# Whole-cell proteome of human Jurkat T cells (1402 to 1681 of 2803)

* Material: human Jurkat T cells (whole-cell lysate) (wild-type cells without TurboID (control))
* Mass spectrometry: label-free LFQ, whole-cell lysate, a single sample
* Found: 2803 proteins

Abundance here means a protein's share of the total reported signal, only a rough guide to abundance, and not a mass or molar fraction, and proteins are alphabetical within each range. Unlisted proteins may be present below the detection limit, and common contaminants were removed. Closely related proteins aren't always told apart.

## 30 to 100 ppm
gene	accession	name
AASDHPPT	Q9NRN7	L-aminoadipate-semialdehyde dehydrogenase-phosphopantetheinyl transferase
ABHD14B	Q96IU4	Putative protein-lysine deacylase ABHD14B
ACACA	Q13085	Acetyl-CoA carboxylase 1
ACADM	P11310	Medium-chain specific acyl-CoA dehydrogenase, mitochondrial
ACBD3	Q9H3P7	Golgi resident protein GCP60
ACTR10	Q9NZ32	Actin-related protein 10
ACYP1	P07311	Acylphosphatase-1
ADNP	Q9H2P0	Activity-dependent neuroprotector homeobox protein
AGFG1	P52594	Arf-GAP domain and FG repeat-containing protein 1
AGL	P35573	Glycogen debranching enzyme
AK2	P54819	Adenylate kinase 2, mitochondrial
AKAP8L	Q9ULX6	A-kinase anchor protein 8-like
AMPD2	Q01433	AMP deaminase 2
ANAPC7	Q9UJX3	Anaphase-promoting complex subunit 7
APIP	Q96GX9	Methylthioribulose-1-phosphate dehydratase
ARF6	P62330	ADP-ribosylation factor 6
ARFGAP2	Q8N6H7	ADP-ribosylation factor GTPase-activating protein 2
ARHGAP15	Q53QZ3	Rho GTPase-activating protein 15
ARHGAP45	Q92619	Rho GTPase-activating protein 45
ARL6IP4	Q66PJ3	ADP-ribosylation factor-like protein 6-interacting protein 4
ARMC6	Q6NXE6	Armadillo repeat-containing protein 6
ARPC5L	Q9BPX5	Actin-related protein 2/3 complex subunit 5-like protein
ARPP19	P56211	cAMP-regulated phosphoprotein 19
ASH2L	Q9UBL3	Set1/Ash2 histone methyltransferase complex subunit ASH2
ATG4B	Q9Y4P1	Cysteine protease ATG4B
ATP6V1E1	P36543	V-type proton ATPase subunit E 1
BCCIP	Q9P287	BRCA2 and CDKN1A-interacting protein
BCL11B	Q9C0K0	B-cell lymphoma/leukemia 11B
BLM	P54132	RecQ-like DNA helicase BLM
BLVRB	P30043	Flavin reductase (NADPH)
BMS1	Q14692	Ribosome biogenesis protein BMS1 homolog
BRCC3	P46736	Lys-63-specific deubiquitinase BRCC36
BUD31	P41223	Protein BUD31 homolog
C11orf54	Q9H0W9	Ester hydrolase C11orf54
CAB39	Q9Y376	Calcium-binding protein 39
CAMK4	Q16566	Calcium/calmodulin-dependent protein kinase type IV
CCDC12	Q8WUD4	Coiled-coil domain-containing protein 12
CCDC97	Q96F63	Coiled-coil domain-containing protein 97
CCNK	O75909	Cyclin-K
CD2AP	Q9Y5K6	CD2-associated protein
CD2BP2	O95400	CD2 antigen cytoplasmic tail-binding protein 2
CD99	P14209	CD99 antigen
CDC42	P60953	Cell division control protein 42 homolog
CDK5	Q00535	Cyclin-dependent kinase 5
CDK5RAP3	Q96JB5	CDK5 regulatory subunit-associated protein 3
CDK9	P50750	Cyclin-dependent kinase 9
CENPF	P49454	Centromere protein F
CERT1	Q9Y5P4	Ceramide transfer protein
CFAP298	P57076	Cilia- and flagella-associated protein 298
CHAF1A	Q13111	Chromatin assembly factor 1 subunit A
CHAF1B	Q13112	Chromatin assembly factor 1 subunit B
CHCHD2/CHCHD2P9	Q9Y6H1	Coiled-coil-helix-coiled-coil-helix domain-containing protein 2
CHD3	Q12873	Chromodomain-helicase-DNA-binding protein 3
CHEK1	O14757	Serine/threonine-protein kinase Chk1
CHMP4A	Q9BY43	Charged multivesicular body protein 4a
CHMP5	Q9NZZ3	Charged multivesicular body protein 5
CIAO1	O76071	Probable cytosolic iron-sulfur protein assembly protein CIAO1
CIRBP	Q14011	Cold-inducible RNA-binding protein
CLASP2	O75122	CLIP-associating protein 2
CLPP	Q16740	ATP-dependent Clp protease proteolytic subunit, mitochondrial
CLTB	P09497	Clathrin light chain B
CMAS	Q8NFW8	N-acylneuraminate cytidylyltransferase
CNOT2	Q9NZN8	CCR4-NOT transcription complex subunit 2
CNOT9	Q92600	CCR4-NOT transcription complex subunit 9
COMMD3	Q9UBI1	COMM domain-containing protein 3
COPG2	Q9UBF2	Coatomer subunit gamma-2
COX5A	P20674	Cytochrome c oxidase subunit 5A, mitochondrial
CRLF3	Q8IUI8	Cytokine receptor-like factor 3
CRNKL1	Q9BZJ0	Crooked neck-like protein 1
CTCF	P49711	Transcriptional repressor CTCF
CUL1	Q13616	Cullin-1
CUL3	Q13618	Cullin-3
CWF19L1	Q69YN2	CWF19-like protein 1
DCP1A	Q9NPI6	mRNA-decapping enzyme 1A
DCPS	Q96C86	m7GpppX diphosphatase
DDX50	Q9BQ39	ATP-dependent RNA helicase DDX50
DDX54	Q8TDD1	ATP-dependent RNA helicase DDX54
DHX30	Q7L2E3	ATP-dependent RNA helicase DHX30
DIMT1	Q9UNQ2	Dimethyladenosine transferase
DNAJB11	Q9UBS4	DnaJ homolog subfamily B member 11
DNAJC2	Q99543	DnaJ homolog subfamily C member 2
DNPH1	O43598	5-hydroxymethyl-dUMP N-hydrolase
DNTTIP2	Q5QJE6	Deoxynucleotidyltransferase terminal-interacting protein 2
DOHH	Q9BU89	Deoxyhypusine hydroxylase
DRAP1	Q14919	Dr1-associated corepressor
DRG2	P55039	Developmentally-regulated GTP-binding protein 2
DUS3L	Q96G46	tRNA-dihydrouridine(47) synthase [NAD(P)(+)]-like
EBNA1BP2	Q99848	Probable rRNA-processing protein EBP2
ECHS1	P30084	Enoyl-CoA hydratase, mitochondrial
EDC3	Q96F86	Enhancer of mRNA-decapping protein 3
EFL1	Q7Z2Z2	Elongation factor-like GTPase 1
ELP1	O95163	Elongator complex protein 1
ELP2	Q6IA86	Elongator complex protein 2
EPS15	P42566	Epidermal growth factor receptor substrate 15
ETFB	P38117	Electron transfer flavoprotein subunit beta
ETNK1	Q9HBU6	Ethanolamine kinase 1
ETS1	P14921	Protein C-ets-1
EXOSC6	Q5RKV6	Exosome complex component MTR3
EXOSC9	Q06265	Exosome complex component RRP45
FAM50A	Q14320	Protein FAM50A
FHIP2A	Q5W0V3	FHF complex subunit HOOK interacting protein 2A
FKBP5	Q13451	Peptidyl-prolyl cis-trans isomerase FKBP5
FNTA	P49354	Protein farnesyltransferase/geranylgeranyltransferase type-1 subunit alpha
FTO	Q9C0B1	Alpha-ketoglutarate-dependent dioxygenase FTO
GABPA	Q06546	GA-binding protein alpha chain
GALK1	P51570	Galactokinase
GAPVD1	Q14C86	GTPase-activating protein and VPS9 domain-containing protein 1
GBE1	Q04446	1,4-alpha-glucan-branching enzyme
GBF1	Q92538	Golgi-specific brefeldin A-resistance guanine nucleotide exchange factor 1
GCLC	P48506	Glutamate--cysteine ligase catalytic subunit
GGH	Q92820	Gamma-glutamyl hydrolase
GIGYF2	Q6Y7W6	GRB10-interacting GYF protein 2
GINS3	Q9BRX5	DNA replication complex GINS protein PSF3
GIT2	Q14161	ARF GTPase-activating protein GIT2
GMPPB	Q9Y5P6	Mannose-1-phosphate guanylyltransferase catalytic subunit beta
GNB2	P62879	Guanine nucleotide-binding protein G(I)/G(S)/G(T) subunit beta-2
GNE	Q9Y223	Bifunctional UDP-N-acetylglucosamine 2-epimerase/N-acetylmannosamine kinase
GON7	Q9BXV9	EKC/KEOPS complex subunit GON7
GORASP2	Q9H8Y8	Golgi reassembly-stacking protein 2
GOT2	P00505	Aspartate aminotransferase, mitochondrial
GPHN	Q9NQX3	Gephyrin
GPX4	P36969	Phospholipid hydroperoxide glutathione peroxidase GPX4
GRSF1	Q12849	G-rich sequence factor 1
GSTM1	P09488	Glutathione S-transferase Mu 1
GSTM3	P21266	Glutathione S-transferase Mu 3
GTF3C4	Q9UKN8	General transcription factor 3C polypeptide 4
HDDC2	Q7Z4H3	5'-deoxynucleotidase HDDC2
HEBP2	Q9Y5Z4	Heme-binding protein 2
HELLS	Q9NRZ9	Lymphoid-specific helicase
HGS	O14964	Hepatocyte growth factor-regulated tyrosine kinase substrate
HIRIP3	Q9BW71	HIRA-interacting protein 3
HLTF	Q14527	Helicase-like transcription factor
HYPK	Q9NX55	Huntingtin-interacting protein K
IDH1	O75874	Isocitrate dehydrogenase [NADP] cytoplasmic
IGBP1	P78318	Immunoglobulin-binding protein 1
IKZF2	Q9UKS7	Zinc finger protein Helios
ILK	Q13418	Scaffold protein ILK
ILKAP	Q9H0C8	Integrin-linked kinase-associated serine/threonine phosphatase 2C
IPO11	Q9UI26	Importin-11
IRF2BP2	Q7Z5L9	Interferon regulatory factor 2-binding protein 2
ISY1	Q9ULR0	Pre-mRNA-splicing factor ISY1 homolog
KAT7	O95251	Histone acetyltransferase KAT7
KDM3B	Q7LBC6	Lysine-specific demethylase 3B
KIF15	Q9NS87	Kinesin-like protein KIF15
KIF4A/KIF4B	O95239	Chromosome-associated kinesin KIF4A
LPP	Q93052	Lipoma-preferred partner
LRWD1	Q9UFC0	Leucine-rich repeat and WD repeat-containing protein 1
LSM1	O15116	U6 snRNA-associated Sm-like protein LSm1
LSM14B	Q9BX40	Protein LSM14 homolog B
LSM5	Q9Y4Y9	U6 snRNA-associated Sm-like protein LSm5
LSM8	O95777	U6 snRNA-associated Sm-like protein LSm8
LSS	P48449	Lanosterol synthase
MAK16	Q9BXY0	Protein MAK16 homolog
MAPK3	P27361	Mitogen-activated protein kinase 3
MEX3D/MEX3A/MEX3B/…	Q86XN8	RNA-binding protein MEX3D
MLLT11	Q13015	Protein AF1q
MORF4L1	Q9UBU8	Mortality factor 4-like protein 1
MSI2	Q96DH6	RNA-binding protein Musashi homolog 2
MTHFD2	P13995	Bifunctional methylenetetrahydrofolate dehydrogenase/cyclohydrolase, mitochondrial
MYO1B	O43795	Unconventional myosin-Ib
NAE1	Q13564	NEDD8-activating enzyme E1 regulatory subunit
NAPG	Q99747	Gamma-soluble NSF attachment protein
NCKAP1L	P55160	Nck-associated protein 1-like
NDRG3	Q9UGV2	Protein NDRG3
NEDD8-MDP1	E9PL57	Magnesium-dependent phosphatase 1
NEK9	Q8TD19	Serine/threonine-protein kinase Nek9
NELFB	Q8WX92	Negative elongation factor B
NELFCD	Q8IXH7	Negative elongation factor C/D
NELFE	P18615	Negative elongation factor E
NFYA	P23511	Nuclear transcription factor Y subunit alpha
NIFK	Q9BYG3	MKI67 FHA domain-interacting nucleolar phosphoprotein
NIT1	Q86X76	Deaminated glutathione amidase
NOB1	Q9ULX3	RNA-binding protein NOB1
NOL11	Q9H8H0	Nucleolar protein 11
NOP14	P78316	Nucleolar protein 14
NOSIP	Q9Y314	Nitric oxide synthase-interacting protein
NT5C2	P49902	Cytosolic purine 5'-nucleotidase
NTMT1	Q9BV86	N-terminal Xaa-Pro-Lys N-methyltransferase 1
NUDT1	P36639	Oxidized purine nucleoside triphosphate hydrolase
NUDT2	P50583	Bis(5'-nucleosyl)-tetraphosphatase [asymmetrical]
NUP107	P57740	Nuclear pore complex protein Nup107
NUP214	P35658	Nuclear pore complex protein Nup214
NUP35	Q8NFH5	Nucleoporin NUP35
NUP37	Q8NFH4	Nucleoporin Nup37
NUP85	Q9BW27	Nuclear pore complex protein Nup85
OFD1	O75665	Centriole and centriolar satellite protein OFD1
OSGEP	Q9NPF4	tRNA N6-adenosine threonylcarbamoyltransferase
OSTF1	Q92882	Osteoclast-stimulating factor 1
PALM2AKAP2	Q9Y2D5	PALM2-AKAP2 fusion protein
PARVG	Q9HBI0	Gamma-parvin
PCID2	Q5JVF3	PCI domain-containing protein 2
PDCL3	Q9H2J4	Phosducin-like protein 3
PDE12	Q6L8Q7	2',5'-phosphodiesterase 12
PDHB	P11177	Pyruvate dehydrogenase E1 component subunit beta, mitochondrial
PHPT1	Q9NRX4	14 kDa phosphohistidine phosphatase
PIP4K2A	P48426	Phosphatidylinositol 5-phosphate 4-kinase type-2 alpha
PML	P29590	Protein PML
POLD2	P49005	DNA polymerase delta subunit 2
POLE3	Q9NRF9	DNA polymerase epsilon subunit 3
POLR1C	O15160	DNA-directed RNA polymerases I and III subunit RPAC1
POLR2C	P19387	DNA-directed RNA polymerase II subunit RPB3
POLR2G	P62487	DNA-directed RNA polymerase II subunit RPB7
PPIE	Q9UNP9	Peptidyl-prolyl cis-trans isomerase E
PPP1R12A	O14974	Protein phosphatase 1 regulatory subunit 12A
PRKAB1	Q9Y478	5'-AMP-activated protein kinase subunit beta-1
PRPF38A	Q8NAV1	Pre-mRNA-splicing factor 38A
PRRC2A	P48634	Protein PRRC2A
PSMD9	O00233	26S proteasome non-ATPase regulatory subunit 9
PSMG2	Q969U7	Proteasome assembly chaperone 2
PTER	Q96BW5	N-acetyltaurine hydrolase
PUM3	Q15397	Pumilio homolog 3
PYCR2	Q96C36	Pyrroline-5-carboxylate reductase 2
QRICH1	Q2TAL8	Transcriptional regulator QRICH1
RAB5C	P51148	Ras-related protein Rab-5C
RBM15	Q96T37	RNA-binding protein 15
RBM28	Q9NW13	RNA-binding protein 28
RCN2	Q14257	Reticulocalbin-2
RECQL	P46063	ATP-dependent DNA helicase Q1
RNF2	Q99496	E3 ubiquitin-protein ligase RING2
RNF40	O75150	E3 ubiquitin-protein ligase BRE1B
RNMT	O43148	mRNA cap guanine-N(7) methyltransferase
RPAP3	Q9H6T3	RNA polymerase II-associated protein 3
RPP30	P78346	Ribonuclease P protein subunit p30
RPRD2	Q5VT52	Regulation of nuclear pre-mRNA domain-containing protein 2
RPS23	P62266	Small ribosomal subunit protein uS12
RRP9	O43818	U3 small nucleolar RNA-interacting protein 2
RTF1	Q92541	RNA polymerase-associated protein RTF1 homolog
RTN4	Q9NQC3	Reticulon-4
SAR1A	Q9NR31	Small COPII coat GTPase SAR1A
SCAMP3	O14828	Secretory carrier-associated membrane protein 3
SEC23A	Q15436	Protein transport protein Sec23A
SMNDC1	O75940	Survival of motor neuron-related-splicing factor 30
SNX2	O60749	Sorting nexin-2
SNX3	O60493	Sorting nexin-3
SPC24	Q8NBT2	Kinetochore protein Spc24
STAM	Q92783	Signal transducing adapter molecule 1
STAU1	O95793	Double-stranded RNA-binding protein Staufen homolog 1
STK4	Q13043	Serine/threonine-protein kinase 4
STXBP2	Q15833	Syntaxin-binding protein 2
SUGP2	Q8IX01	SURP and G-patch domain-containing protein 2
SYAP1	Q96A49	Synapse-associated protein 1
TBC1D15	Q8TC07	TBC1 domain family member 15
TBC1D5	Q92609	TBC1 domain family member 5
TFIP11	Q9UBB9	Tuftelin-interacting protein 11
THEMIS	Q8N1K5	Protein THEMIS
THOC6	Q86W42	THO complex subunit 6
TIMELESS	Q9UNS1	Protein timeless homolog
TIMM44	O43615	Mitochondrial import inner membrane translocase subunit TIM44
TLE3	Q04726	Transducin-like enhancer protein 3
TOMM34	Q15785	Mitochondrial import receptor subunit TOM34
TP53BP1	Q12888	TP53-binding protein 1
TRA2A	Q13595	Transformer-2 protein homolog alpha
TRAP1	Q12931	Heat shock protein 75 kDa, mitochondrial
TRAPPC3	O43617	Trafficking protein particle complex subunit 3
TRIP13	Q15645	Pachytene checkpoint protein 2 homolog
TRMT1L	Q7Z2T5	tRNA (guanine(27)-N(2))-dimethyltransferase
TRRAP	Q9Y4A5	Transformation/transcription domain-associated protein
TSG101	Q99816	Tumor susceptibility gene 101 protein
TTC33	Q6PID6	Tetratricopeptide repeat protein 33
TTC9C	Q8N5M4	Tetratricopeptide repeat protein 9C
TXNL4A	P83876	Thioredoxin-like protein 4A
UBA5	Q9GZZ9	Ubiquitin-like modifier-activating enzyme 5
UBE2M	P61081	NEDD8-conjugating enzyme Ubc12
UBQLN2	Q9UHD9	Ubiquilin-2
UBR5	O95071	E3 ubiquitin-protein ligase UBR5
UFD1	Q92890	Ubiquitin recognition factor in ER-associated degradation protein 1
UGP2	Q16851	UTP--glucose-1-phosphate uridylyltransferase
UNC119B	A6NIH7	Protein unc-119 homolog B
USP24	Q9UPU5	Ubiquitin carboxyl-terminal hydrolase 24
UTP14A	Q9BVJ6	U3 small nucleolar RNA-associated protein 14 homolog A
UTP20	O75691	Small subunit processome component 20 homolog
VPS25	Q9BRG1	Vacuolar protein-sorting-associated protein 25
VPS37B	Q9H9H4	Vacuolar protein sorting-associated protein 37B
WDR26	Q9H7D7	WD repeat-containing protein 26
WDR33	Q9C0J8	pre-mRNA 3' end processing protein WDR33
WDR5	P61964	WD repeat-containing protein 5
ZC3H14	Q6PJT7	Zinc finger CCCH domain-containing protein 14
ZC3H18	Q86VM9	Zinc finger CCCH domain-containing protein 18
ZCCHC8	Q6NZY4	Zinc finger CCHC domain-containing protein 8
ZNF638	Q14966	Zinc finger protein 638